# UDP-N-acetylmuramoyl-L-alanyl-D-glutamate--2,6-diaminopimelate ligase MurE homolog, chloroplastic (MURE), Arabidopsis thaliana

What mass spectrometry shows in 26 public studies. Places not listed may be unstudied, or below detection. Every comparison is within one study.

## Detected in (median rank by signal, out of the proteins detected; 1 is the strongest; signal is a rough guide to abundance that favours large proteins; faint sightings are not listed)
• seedling  #1900 of 4900 (11 studies, middle half 1600 to 2300)
• whole plant  #2400 of 4800 (4 studies, 2100 to 2600)
• leaf  #2000 of 3200 (3 studies, 1600 to 2100)
• shoot  #2600 of 4400 (3 studies, 2200 to 3500)

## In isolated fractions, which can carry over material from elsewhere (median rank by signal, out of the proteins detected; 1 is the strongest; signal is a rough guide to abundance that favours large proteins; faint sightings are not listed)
• inflorescence, nuclei-enriched extract  #680 of 3200 (1 study)
• shoot, thylakoids  #740 of 2600 (1 study)

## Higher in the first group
• clpc1 mutant vs wild type — seedlings of Arabidopsis thaliana Col-0 — 2.1× (n=3)
• gun1-101 clpc1 double mutant (20 days) vs wild type (11 days) — seedlings of Arabidopsis thaliana Col-0 — 1.5× (n=3)

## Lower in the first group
• Cvi-0 vs Col-0, imbibed seeds, monosomal fraction — seeds of Arabidopsis thaliana accession Cvi-0 vs seeds of Arabidopsis thaliana accession Col-0 — 3.4× (n=3)
• 150 mM NaCl for 2 days vs untreated, in Col-0 — seedlings of Arabidopsis thaliana Col-0 — 1.8× (n=3)
• carbon starvation vs control with carbon — Arabidopsis thaliana Col-0 plants — 2.7× (n=4)
• nitrogen starvation vs control with nitrogen — Arabidopsis thaliana Col-0 plants — 2.4× (n=4)
• carbon starvation vs control with carbon, in atg5 knockout — Arabidopsis thaliana plants — 3.6× (n=4)
• nitrogen starvation vs control with nitrogen, in atg5 knockout — Arabidopsis thaliana plants — 1.8× (n=4); this study has 4 more such comparisons

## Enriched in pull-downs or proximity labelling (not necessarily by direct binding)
• ACINUS-VENUS-TurboID pull-down vs YFP-TurboID control pull-down — anti-GFP pull-downs from nucleus-enriched extracts of 10-day-old Arabidopsis thaliana seedlings — quantified only in ACINUS bait (n=3)
• TurboID-ROP6 pull-down vs TurboID-YFP alone, both mock-treated — streptavidin pull-downs from 7-day-old Arabidopsis thaliana seedlings expressing TurboID-Venus-ROP6 vs streptavidin pull-downs from 7-day-old Arabidopsis thaliana seedlings expressing TurboID-YFP — 6.1× (n=3)